Cpr64Ad (Cuticular protein 64Ad) in Drosophila melanogaster

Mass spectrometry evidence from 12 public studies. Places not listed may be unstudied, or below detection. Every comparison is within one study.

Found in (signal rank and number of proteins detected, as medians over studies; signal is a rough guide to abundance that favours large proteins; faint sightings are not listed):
trachea  no. 17 of 700 (1 study)
female reproductive tract  no. 600 of 1700 (1 study)
flight muscle  no. 960 of 2200 (1 study)
head  no. 1400 of 4600 (2 studies, 1300 to 1500)
midgut  no. 1000 of 1900 (2 studies, 970 to 1100)
male accessory gland  no. 980 of 1600 (1 study)
prepupa  no. 2100 of 6900 (1 study)
whole body  no. 2000 of 4900 (2 studies, 1500 to 2600)
testis  no. 2700 of 5700 (1 study)

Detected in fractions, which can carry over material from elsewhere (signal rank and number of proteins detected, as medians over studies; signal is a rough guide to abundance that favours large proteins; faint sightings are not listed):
embryo, nuclear matrix  no. 250 of 1300 (1 study)

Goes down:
heterozygous dilp1 mutation vs mtDNA mutator alone [whole third instar Drosophila melanogaster larvae]: 1.9x (n=4)